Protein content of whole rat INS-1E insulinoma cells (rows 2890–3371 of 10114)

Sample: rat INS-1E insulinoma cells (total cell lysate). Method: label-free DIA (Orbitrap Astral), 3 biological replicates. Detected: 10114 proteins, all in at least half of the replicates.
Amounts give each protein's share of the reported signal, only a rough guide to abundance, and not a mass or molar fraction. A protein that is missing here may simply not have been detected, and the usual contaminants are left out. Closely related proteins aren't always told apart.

Gene	Protein	Share (ppm)
C1qtnf1	Complement C1q tumor necrosis factor-related protein 1	40
Slc26a2	Sulfate transporter	40
Tmem209	Transmembrane protein 209	40
Mafa	Transcription factor MafA	40
Trpm7	Transient receptor potential cation channel subfamily M member 7	40
Cars1	Cysteine--tRNA ligase, cytoplasmic	40
Ctsl	Procathepsin L	40
Mia2	MIA SH3 domain ER export factor 2	40
Pus7	Pseudouridylate synthase 7 homolog	40
Ubl5	Ubiquitin-like protein 5	39
Prdx6	Peroxiredoxin-6	39
Gorab	RAB6-interacting golgin	39
Smad4	Mothers against decapentaplegic homolog 4	39
Ankrd17	Ankyrin repeat domain-containing protein 17	39
Mrpl46	Large ribosomal subunit protein mL46	39
Atxn1l	Ataxin 1 like	39
Slc25a19	Solute carrier family 25 member 19	39
Pcnt	Pericentrin	39
Asrgl1	Isoaspartyl peptidase/L-asparaginase	39
Herc1	HECT and RLD domain containing E3 ubiquitin protein ligase family member 1	39
Golga5	Golgin subfamily A member 5	39
Ptk2	Focal adhesion kinase 1	39
Pak4	non-specific serine/threonine protein kinase	39
Phf2	Lysine-specific demethylase PHF2	39
Ppm1f	Protein phosphatase 1F	39
Pdpk1	3-phosphoinositide-dependent protein kinase 1	39
Frg1	Protein FRG1	39
Mpp7	MAGUK p55 subfamily member 7	39
Rfc4	Replication factor C subunit 4	39
Tnks	Poly [ADP-ribose] polymerase	39
Serpinb9	Serpin family B member 9	39
Thoc1	THO complex subunit 1	39
Gpc4	Glypican 4	39
Rbsn	Rabenosyn, RAB effector	39
Mrpl32	Large ribosomal subunit protein bL32m	39
Ube2g1	Ubiquitin-conjugating enzyme E2 G1	39
Uqcrh	Cytochrome b-c1 complex subunit 6, mitochondrial	39
Desi1	Desumoylating isopeptidase 1	39
Ncam2	Neural cell adhesion molecule 2	39
Cpsf2	Cleavage and polyadenylation specificity factor subunit 2	39
Fbxo11	F-box only protein 11	39
Clta	Clathrin light chain A	39
Mcur1	Mitochondrial calcium uniporter regulator 1	39
Slc4a1ap	Solute carrier family 4 member 1 adaptor protein	39
Mblac2	Acyl-coenzyme A thioesterase MBLAC2	39
Rbm15	RNA binding motif protein 15	39
Ppp2r5e	Serine/threonine-protein phosphatase 2A 56 kDa regulatory subunit	39
Map6	Microtubule-associated protein 6	39
Rnf20	E3 ubiquitin protein ligase	39
Taf4	TATA-box binding protein associated factor 4	39
Plpp6	Polyisoprenoid diphosphate/phosphate phosphohydrolase PLPP6	39
Gtf2f2	General transcription factor IIF subunit 2	39
Scg3	Secretogranin-3	39
Mbd2	Methyl-CpG binding domain protein 2	39
Gtf2e2	Transcription initiation factor IIE subunit beta	39
Pcdha6	Cadherin-related neuronal receptor 6	39
Mrps27	Small ribosomal subunit protein mS27	39
Dis3l2	DIS3-like exonuclease 2	39
Zfr	Zinc finger RNA-binding protein	38
Ppil4	Peptidyl-prolyl cis-trans isomerase	38
Prkrip1	PRKR interacting protein 1	38
Inpp5f	Inositol polyphosphate-5-phosphatase F	38
Zfp799	Zinc finger protein 799	38
Ctnnd2	Catenin delta 2	38
Smpd1	Sphingomyelin phosphodiesterase	38
Mrps16	Small ribosomal subunit protein bS16m	38
Usp10	Ubiquitin carboxyl-terminal hydrolase 10	38
Xpo7	Exportin 7	38
Timm17b	Translocase of inner mitochondrial membrane 17b	38
Kif22	Kinesin-like protein KIF22	38
Map7d2	MAP7 domain containing 2	38
Hsdl2	Hydroxysteroid dehydrogenase-like protein 2	38
Snf8	Vacuolar-sorting protein SNF8	38
C1galt1c1	C1GALT1-specific chaperone 1	38
Aldh6a1	Methylmalonate-semialdehyde/malonate-semialdehyde dehydrogenase [acylating], mitochondrial	38
Phka1	Phosphorylase b kinase regulatory subunit	38
Tpmt	Thiopurine S-methyltransferase	38
Tars2	Threonine--tRNA ligase, mitochondrial	38
Prp4k	Serine/threonine-protein kinase PRP4 homolog	38
Ndufaf5	Arginine-hydroxylase NDUFAF5, mitochondrial	38
Akap10	A-kinase anchoring protein 10	38
Tfip11	Tuftelin-interacting protein 11	38
Endod1	Endonuclease domain containing 1	38
Ptp4a2	Protein tyrosine phosphatase type IVA 2	38
Slc38a4	Sodium-coupled neutral amino acid transporter 4	38
Nr2c2	Nuclear receptor subfamily 2, group C, member 2	38
Cnot11	CCR4-NOT transcription complex subunit 11	38
Pdp2	[Pyruvate dehydrogenase [acetyl-transferring]]-phosphatase 2, mitochondrial	38
Sptb	Spectrin beta chain	38
Atad5	ATPase family AAA domain-containing protein 5	38
Cstf1	Cleavage stimulation factor subunit 1	38
Gigyf2	GRB10 interacting GYF protein 2	38
Mettl26	Methyltransferase-like 26	38
Mpp2	MAGUK p55 subfamily member 2	38
Clptm1l	Lipid scramblase CLPTM1L	38
Eif1	Eukaryotic translation initiation factor 1	38
Tln2	Talin 2	38
Rab3gap1	Rab3 GTPase-activating protein catalytic subunit	38
Ints5	Integrator complex subunit 5	38
Rbmxl1	Rbmx like 1	38
Akap9	A-kinase anchoring protein 9	38
Arfip2	Arfaptin-2	38
Ggct	gamma-glutamylcyclotransferase	38
Trappc5	Trafficking protein particle complex subunit 5	38
Dnph1	5-hydroxymethyl-dUMP N-hydrolase	38
Rpf1	Ribosome production factor 1	38
Stau1	Double-stranded RNA-binding protein Staufen homolog 1	38
Eps15	Epidermal growth factor receptor pathway substrate 15	38
Bbs1	Bardet-Biedl syndrome 1	38
Mrpl27	Mitochondrial ribosomal protein L27	38
Tprkb	EKC/KEOPS complex subunit TPRKB	38
Rtkn	Rhotekin	38
Anapc2	Anaphase-promoting complex subunit 2	38
Mrpl38	Large ribosomal subunit protein mL38	38
Iscu	Iron-sulfur cluster assembly enzyme ISCU	38
Gopc	Golgi-associated PDZ and coiled-coil motif-containing protein	38
Stard5	StAR-related lipid transfer protein 5	38
Baiap3	BAI1-associated protein 3	38
Sirt2	NAD-dependent protein deacetylase	37
Sv2a	Synaptic vesicle glycoprotein 2A	37
Lrrc45	Leucine rich repeat containing 45	37
Gtf3c1	General transcription factor IIIC subunit 1	37
Nsd2	Nuclear receptor binding SET domain protein 2	37
Cox6a1	Cytochrome c oxidase subunit 6A1, mitochondrial	37
Gnl3	Guanine nucleotide-binding protein-like 3	37
Pnkp	Polynucleotide kinase 3'-phosphatase	37
Parp12	Protein mono-ADP-ribosyltransferase PARP12	37
Hat1	Histone acetyltransferase type B catalytic subunit	37
Arl6ip4	ADP-ribosylation factor-like protein 6-interacting protein 4	37
Jmjd6	Bifunctional arginine demethylase and lysyl-hydroxylase JMJD6	37
Zranb2	Zinc finger Ran-binding domain-containing protein 2	37
Nova2	NOVA alternative splicing regulator 2	37
P4ha1	Prolyl 4-hydroxylase subunit alpha-1	37
Pold1	DNA polymerase	37
Tra2a	Transformer 2 alpha	37
Bysl	Bystin	37
Ltn1	E3 ubiquitin-protein ligase listerin	37
Tsen34	tRNA-splicing endonuclease subunit Sen34	37
Exoc5	Exocyst complex component 5	37
Tp53rkb	non-specific serine/threonine protein kinase	37
Cacnb3	Voltage-dependent L-type calcium channel subunit beta-3	37
Zfp609	Zinc finger protein 609	37
Riox2	Ribosomal oxygenase 2	37
Arap1	Arf-GAP with Rho-GAP domain, ANK repeat and PH domain-containing protein 1	37
Csnk2a2	Casein kinase II subunit alpha	37
Rbm6	RNA binding motif protein 6	37
Ist1	IST1 homolog	37
Rab4b	Ras-related protein Rab-4B	37
Anapc5	Anaphase-promoting complex subunit 5	37
Trmt6	tRNA (adenine(58)-N(1))-methyltransferase non-catalytic subunit TRM6	37
Dhrsx	Polyprenol dehydrogenase	37
Cyp51a1	Lanosterol 14-alpha demethylase	37
P4ha2	procollagen-proline 4-dioxygenase	37
Epg5	Ectopic P-granules 5 autophagy tethering factor	37
Ntmt1	N-terminal Xaa-Pro-Lys N-methyltransferase 1	37
Rwdd4	RWD domain-containing protein 4	37
Naxd	ATP-dependent (S)-NAD(P)H-hydrate dehydratase	37
Ostf1	Osteoclast-stimulating factor 1	37
Tspan31	Tetraspanin-31	37
Maged1	Melanoma-associated antigen D1	37
Mrps26	Small ribosomal subunit protein mS26	37
Wdr77	Methylosome protein WDR77	37
Hectd4	HECT domain E3 ubiquitin protein ligase 4	37
Alad	Delta-aminolevulinic acid dehydratase	37
Ppp3r1	Calcineurin subunit B type 1	37
Dock6	Dedicator of cytokinesis 6	37
Smarcd1	SWI/SNF related, matrix associated, actin dependent regulator of chromatin, subfamily d, member 1	37
Ensa	Alpha-endosulfine	37
Prkcd	Protein kinase C delta type	37
Otulin	ubiquitinyl hydrolase 1	37
Mrpl57	Mitochondrial ribosomal protein L57	37
Gse1	Gse1 coiled-coil protein	37
Eef2k	Eukaryotic elongation factor 2 kinase	37
Stam	Signal transducing adaptor molecule	37
Hs1bp3	HCLS1-binding protein 3	37
Slc16a10	Monocarboxylate transporter 10	37
Papss2	3'-phosphoadenosine 5'-phosphosulfate synthase 2	36
Rdh11	NADP-retinol dehydrogenase	36
Slc38a2	Sodium-coupled neutral amino acid symporter 2	36
Timm17a	Mitochondrial import inner membrane translocase subunit Tim17-A	36
Scd2	Stearoyl-CoA desaturase 2	36
Yipf5	Yip1 domain family, member 5	36
Nhlrc2	NHL repeat-containing protein 2	36
Lrp1	Prolow-density lipoprotein receptor-related protein 1	36
Bet1	BET1 homolog	36
Tdrkh	Tudor and KH domain containing	36
Alg6	Dolichyl pyrophosphate Man9GlcNAc2 alpha-1,3-glucosyltransferase	36
Sardh	Sarcosine dehydrogenase, mitochondrial	36
Mospd2	Motile sperm domain-containing protein 2	36
Trabd	TraB domain containing	36
Capn7	Calpain-7	36
Dnaja4	DnaJ (Hsp40) homolog, subfamily A, member 4	36
Zmynd8	Zinc finger, MYND-type containing 8	36
Plscr3	Phospholipid scramblase 3	36
Gtpbp4	Nucleolar GTP-binding protein 1	36
Gabarapl1	GABA type A receptor associated protein like 1	36
Rfc3	Replication factor C subunit 3	36
Cc2d1b	Coiled-coil and C2 domain-containing protein 1B	36
Mast3	non-specific serine/threonine protein kinase	36
Rrm2b	ribonucleoside-diphosphate reductase	36
Ubr1	E3 ubiquitin-protein ligase	36
Slc6a6	Sodium- and chloride-dependent taurine transporter	36
Stk39	STE20/SPS1-related proline-alanine-rich protein kinase	36
Tamm41	Phosphatidate cytidylyltransferase, mitochondrial	36
Nedd4l	E3 ubiquitin-protein ligase NEDD4-like	36
Srr	Serine racemase	36
Aplp2	Amyloid beta precursor like protein 2	36
Trappc12	Trafficking protein particle complex subunit 12	36
Snw1	SNW domain-containing protein 1	36
Fam169a	Family with sequence similarity 169, member A	36
Nfic	Nuclear factor 1	36
Slc29a4	Solute carrier family 29 member 4	36
Stard3	StAR-related lipid transfer protein 3	36
Ralgapb	Ral GTPase activating protein non-catalytic subunit beta	36
Shpk	Sedoheptulokinase	36
Pcgf2	Polycomb group RING finger protein 2	36
Lsm14a	LSM14A mRNA processing body assembly factor	36
Slc8a1	Sodium/calcium exchanger 1	36
Kif3b	Kinesin-like protein	36
Adap1	ArfGAP with dual PH domains 1	36
Cpsf1	Cleavage and polyadenylation specific factor 1	36
Abhd6	Monoacylglycerol lipase ABHD6	36
Mob2	MOB kinase activator 2	36
Eif4e2	Cholinergic receptor nicotinic gamma subunit	36
Pycard	PYD and CARD domain containing	36
Golga1	Golgin subfamily A member 1	36
Mrpl21	Large ribosomal subunit protein bL21m	36
Cbfb	Core-binding factor subunit beta	36
Txndc15	Thioredoxin domain-containing protein 15	35
Olfm1	Noelin	35
Palld	Palladin	35
Rfc2	Replication factor C subunit 2	35
Dnajb1	DnaJ heat shock protein family (Hsp40) member B1	35
Armc6	Armadillo repeat containing 6	35
Spryd7	SPRY domain-containing protein 7	35
Sik3	Serine/threonine-protein kinase SIK3	35
Irf6	Interferon regulatory factor 6	35
Atg3	Ubiquitin-like-conjugating enzyme ATG3	35
Leo1	RNA polymerase-associated protein LEO1	35
Mrpl3	Large ribosomal subunit protein uL3m	35
Tshz1	Teashirt zinc finger homeobox 1	35
Strn3	Striatin-3	35
Aar2	Protein AAR2 homolog	35
Ppfia1	PTPRF interacting protein alpha 1	35
Rfc1	Replication factor C subunit 1	35
Usp36	ubiquitinyl hydrolase 1	35
Ptprz1	Receptor-type tyrosine-protein phosphatase zeta	35
Tle1	TLE family member 1, transcriptional corepressor	35
Tmem223	Transmembrane protein 223	35
Lmbrd2	LMBR1 domain containing 2	35
Ppm1a	Protein phosphatase 1A	35
Lrch1	Leucine rich repeats and calponin homology domain containing 1	35
Phactr4	Phosphatase and actin regulator 4	35
Rabggtb	Geranylgeranyl transferase type-2 subunit beta	35
Ugt1a7	UDP-glucuronosyltransferase 1A7	35
Herc4	Probable E3 ubiquitin-protein ligase HERC4	35
Dedd	Death effector domain-containing protein	35
Rab27b	Ras-related protein Rab-27B	35
Rab3gap2	RAB3 GTPase activating non-catalytic protein subunit 2	35
Pbrm1	Polybromo 1	35
Ndufa3	NADH dehydrogenase [ubiquinone] 1 alpha subcomplex subunit 3	35
Orc5	Origin recognition complex subunit 5	35
Fuca2	Plasma alpha-L-fucosidase	35
Smurf1	HECT-type E3 ubiquitin transferase	35
Dmap1	DNA methyltransferase 1-associated protein 1	35
Nedd1	NEDD1 gamma-tubulin ring complex targeting factor	35
Rbbp9	Serine hydrolase RBBP9	35
Rnf123	E3 ubiquitin-protein ligase RNF123	35
Hspa1l	Heat shock 70 kDa protein 1-like	35
Mrps28	LRRGT00031	35
Mprip	Myosin phosphatase Rho-interacting protein	35
Dyrk1a	Dual specificity tyrosine-phosphorylation-regulated kinase 1A	35
Cfap418	Cilia- and flagella-associated protein 418	35
Nsmce4a	Non-structural maintenance of chromosomes element 4	35
Ppa2	inorganic diphosphatase	35
Tbc1d9b	TBC1 domain family member 9B	35
Dcun1d1	DCN1-like protein	35
Herc2	E3 ubiquitin-protein ligase HERC2	35
Naglu	Alpha-N-acetylglucosaminidase	35
Ints11	Integrator complex subunit 11	35
Sntb2	Beta-2-syntrophin	35
Galk2	N-acetylgalactosamine kinase	35
Mrpl24	Large ribosomal subunit protein uL24m	35
Acap2	Arf-GAP with coiled-coil, ANK repeat and PH domain-containing protein	35
Cdc42bpg	non-specific serine/threonine protein kinase	34
Mrpl23	Large ribosomal subunit protein uL23m	34
Prex1	Phosphatidylinositol 3,4,5-trisphosphate-dependent Rac exchanger 1 protein	34
Hacl1	2-hydroxyacyl-CoA lyase	34
Pum1	Pumilio homolog 1	34
Fbxo3	F-box only protein 3	34
Llph	Protein LLP homolog	34
Cnot7	poly(A)-specific ribonuclease	34
Gcg	Glucagon	34
Dbt	Dihydrolipoamide acetyltransferase component of pyruvate dehydrogenase complex	34
Nisch	Nischarin	34
Tubgcp2	Gamma-tubulin complex component	34
Washc2	WASH complex subunit 2	34
Sugp2	SURP and G patch domain containing 2	34
Dhrs4	Dehydrogenase/reductase SDR family member 4	34
Ppig	Peptidyl-prolyl cis-trans isomerase G	34
Wdr26	WD repeat-containing protein 26	34
Kifbp	KIF-binding protein	34
Mlxip	MLX interacting protein	34
Cluh	Clustered mitochondria protein homolog	34
Eml6	EMAP like 6	34
Ccdc88a	Coiled coil domain containing 88A	34
Txnrd2	Thioredoxin reductase 2, mitochondrial	34
Abcc3	ATP-binding cassette sub-family C member 3	34
Rabgap1	RAB GTPase activating protein 1	34
Trip12	E3 ubiquitin-protein ligase	34
Clvs1	Clavesin-1	34
Lgmn	Legumain	34
Bcas3	BCAS3 microtubule associated cell migration factor	34
Cstf3	Cleavage stimulation factor subunit 3	34
Tars3	threonine--tRNA ligase	34
Cux1	Homeobox protein cut-like	34
Tmtc3	dolichyl-phosphate-mannose--protein mannosyltransferase	34
Ugdh	UDP-glucose 6-dehydrogenase	34
Spryd4	SPRY domain-containing protein 4	34
Ash2l	ASH2 like histone lysine methyltransferase complex subunit	34
Pum2	Pumilio RNA-binding family member 2	34
Hsf1	Heat shock transcription factor 1	34
Mark3	MAP/microtubule affinity-regulating kinase 3	34
Pbdc1	Polysaccharide biosynthesis domain containing 1	34
Rrs1	Ribosome biogenesis regulatory protein homolog	34
Timm10	Mitochondrial import inner membrane translocase subunit Tim10	34
Sall1	Sal-like protein 1	34
Gtf3c2	General transcription factor 3C polypeptide 2	34
Zbtb8os	Protein archease	34
Wac	WW domain-containing adaptor with coiled-coil	34
Wdr45b	WD repeat domain phosphoinositide-interacting protein 3	34
Atp6v0a2	V-type proton ATPase subunit a	34
Mrps10	Small ribosomal subunit protein uS10m	34
Nsmce1	Non-structural maintenance of chromosomes element 1 homolog	34
Bag2	BAG family molecular chaperone regulator 2	33
Rfx2	DNA-binding protein RFX2	33
Sltm	SAFB-like transcription modulator	33
Fyttd1	UAP56-interacting factor	33
Lima1	LIM domain and actin-binding protein 1	33
Dhx58	RNA helicase	33
Rptor	Regulatory associated protein of MTOR, complex 1	33
Tll1	Metalloendopeptidase	33
Zfp91	E3 ubiquitin-protein ligase ZFP91	33
Mtmr9	Myotubularin-related protein 9	33
Mug2	Murinoglobulin 2	33
Meaf6	Chromatin modification-related protein MEAF6	33
Cryz	Quinone oxidoreductase	33
Hace1	E3 ubiquitin-protein ligase HACE1	33
Rragc	Ras-related GTP-binding protein	33
Rassf6	Ras association domain-containing protein 6	33
Cxadrl1	Coxsackie virus and adenovirus receptor-like 1	33
Crnkl1	Crooked neck-like protein 1	33
Galr1	Galanin receptor type 1	33
Bnip3	BCL2 interacting protein 3	33
Phf3	PHD finger protein 3	33
Gyg1	Glycogenin-1	33
Cyfip1	Cytoplasmic FMR1-interacting protein	33
Fyco1	FYVE and coiled-coil domain-containing protein 1	33
Plcb4	1-phosphatidylinositol 4,5-bisphosphate phosphodiesterase	33
C9h6orf132	Similar to human chromosome 6 open reading frame 132	33
Pign	GPI ethanolamine phosphate transferase 1	33
Selenom	Selenoprotein M	33
Chid1	Chitinase domain-containing protein 1	33
Custos	Protein CUSTOS	33
Cbx8	Chromobox 8	33
Map2k3	mitogen-activated protein kinase kinase	33
Exosc5	Exosome complex component RRP46	33
Efl1	Elongation factor-like GTPase 1	33
Rnf40	E3 ubiquitin-protein ligase BRE1B	33
C1h11orf58	Small acidic protein	33
Tmem70	Transmembrane protein 70	33
Tmod3	Tropomodulin 3	33
Plcg1	1-phosphatidylinositol 4,5-bisphosphate phosphodiesterase gamma	33
Coq5	2-methoxy-6-polyprenyl-1,4-benzoquinol methylase, mitochondrial	33
Scfd2	Sec1 family domain containing 2	33
Stub1	E3 ubiquitin-protein ligase CHIP	33
Ddx31	ATP-dependent RNA helicase	33
Tlcd1	TLC domain-containing protein 1	33
Med23	Mediator of RNA polymerase II transcription subunit 23	33
Vps50	Syndetin	33
Taok1	non-specific serine/threonine protein kinase	33
Vps52	Vacuolar protein sorting-associated protein 52 homolog	33
Top2a	DNA topoisomerase 2	33
Mast1	Microtubule-associated serine/threonine-protein kinase 1	33
Ddhd1	DDHD domain containing 1	33
Lpgat1	Lysophosphatidylglycerol acyltransferase 1	33
Hcfc2	Host cell factor 2	33
A1cf	APOBEC1 complementation factor	33
Mnx1	Motor neuron and pancreas homeobox 1	33
Rpe	Ribulose-phosphate 3-epimerase	33
Nat10	RNA cytidine acetyltransferase	33
Trrap	Transformation/transcription domain-associated protein	33
Fndc3b	Fibronectin type III domain containing 3B	33
Mdn1	Midasin	33
Raf1	RAF proto-oncogene serine/threonine-protein kinase	33
Clpb	Mitochondrial disaggregase	33
Clcn3	Chloride channel protein	33
Nudt14	Uridine diphosphate glucose pyrophosphatase NUDT14	33
Lactb2	Endoribonuclease LACTB2	33
Zfp827	Zinc finger protein 827	33
Stx3	Syntaxin-3	33
Arf2	ADP-ribosylation factor 2	33
Apc	APC regulator of WNT signaling pathway	33
Map2k7	Dual specificity mitogen-activated protein kinase kinase 7	33
Trappc2b	Trafficking protein particle complex subunit 2B	33
Nelfa	Negative elongation factor complex member A	33
Exoc3	Aryl-hydrocarbon receptor repressor	33
Aup1	Lipid droplet-regulating VLDL assembly factor AUP1	33
Rmdn3	Regulator of microtubule dynamics protein 3	33
Avl9	AVL9 cell migration associated	32
Slc12a7	Solute carrier family 12 member 7	32
Myt1	Myelin transcription factor 1	32
Lsm7	U6 snRNA-associated Sm-like protein LSm7	32
Dars2	Aspartate--tRNA ligase, mitochondrial	32
Glrx	Glutaredoxin-1	32
Bckdha	2-oxoisovalerate dehydrogenase subunit alpha, mitochondrial	32
Vps18	Vacuolar protein sorting-associated protein 18 homolog	32
Hmgn1	High-mobility group nucleosome binding domain 1	32
Tdrd7	Tudor domain-containing protein 7	32
Ankrd50	Ankyrin repeat domain containing 50	32
Isyna1	Inositol-3-phosphate synthase 1	32
Gorasp2	Golgi reassembly stacking protein 2	32
Tpd52l1	TPD52 like 1	32
Washc1	WASH complex subunit 1	32
Cxxc1	CXXC-type zinc finger protein 1	32
Edc3	Enhancer of mRNA-decapping protein 3	32
Rpl7a	Large ribosomal subunit protein eL8	32
Pcp4	Calmodulin regulator protein PCP4	32
Zyg11b	Zyg-11 family member B, cell cycle regulator	32
Nelfe	Negative elongation factor E	32
Dctn5	Dynactin subunit 5	32
Bphl	Biphenyl hydrolase like	32
Rprd2	Regulation of nuclear pre-mRNA domain containing 2	32
Wdr12	Ribosome biogenesis protein WDR12	32
Zfp276	Zinc finger protein 276	32
Fmc1	Protein FMC1 homolog	32
Aig1	Androgen-induced 1	32
Brd2	Bromodomain-containing protein 2	32
Tvp23b	Golgi apparatus membrane protein TVP23 homolog	32
Igf2	Insulin-like growth factor 2	32
Gpr89b	G protein-coupled receptor 89B	32
Parp3	Poly [ADP-ribose] polymerase	32
Uap1l1	UDP-N-acetylhexosamine pyrophosphorylase-like protein 1	32
Thoc3	THO complex subunit 3	32
Sin3b	SIN3 transcription regulator family member B	32
Kmt2d	Histone-lysine N-methyltransferase 2D	32
Coq2	4-hydroxybenzoate polyprenyltransferase, mitochondrial	32
Dnajc1	DnaJ homolog subfamily C member 1	32
Smarcad1	SWI/SNF-related matrix-associated actin-dependent regulator of chromatin subfamily A containing DEAD/H box 1	32
Pdxp	Chronophin	32
Las1l	LAS1-like, ribosome biogenesis factor	32
Slc33a1	Acetyl-coenzyme A transporter 1	32
Ciao1	Probable cytosolic iron-sulfur protein assembly protein CIAO1	32
Trappc4	Trafficking protein particle complex subunit	32
Tbk1	Serine/threonine-protein kinase TBK1	32
Hdhd2	Haloacid dehalogenase-like hydrolase domain-containing protein 2	32
Spart	Spartin	32
Dhx36	ATP-dependent DNA/RNA helicase DHX36	32
Zmat2	histidine--tRNA ligase	32
Mief1	Mitochondrial dynamics protein MID51	32
B3galt2	Hexosyltransferase	32
Ptrhd1	peptidyl-tRNA hydrolase	32
Mcee	Methylmalonyl CoA epimerase	32
Dnajc14	DnaJ homolog subfamily C member 14	32
Itpk1	Inositol-tetrakisphosphate 1-kinase	32
Plrg1	Pleiotropic regulator 1	32
Chmp1a	Charged multivesicular body protein 1A	32
Arvcf	ARVCF, delta catenin family member	32
Smarca2	SWI/SNF related, matrix associated, actin dependent regulator of chromatin, subfamily a, member 2	32
Jmjd1c	Probable JmjC domain-containing histone demethylation protein 2C	32
Oxsm	3-oxoacyl-[acyl-carrier-protein] synthase, mitochondrial	32
Dkc1	H/ACA ribonucleoprotein complex subunit DKC1	32
Upf2	Regulator of nonsense transcripts 2	32
Noc3l	Nucleolar complex protein 3 homolog	32
Pogz	Pogo transposable element with ZNF domain	32
Ints6	Integrator complex subunit 6	32
Uchl3	Ubiquitin carboxyl-terminal hydrolase isozyme L3	32
Wapl	Wings apart-like protein homolog	32
Hibch	3-hydroxyisobutyryl-CoA hydrolase	32
Tcf25	Transcription factor 25	32
GLTP	Glycolipid transfer protein	32
Ube4a	Ubiquitin conjugation factor E4 A	32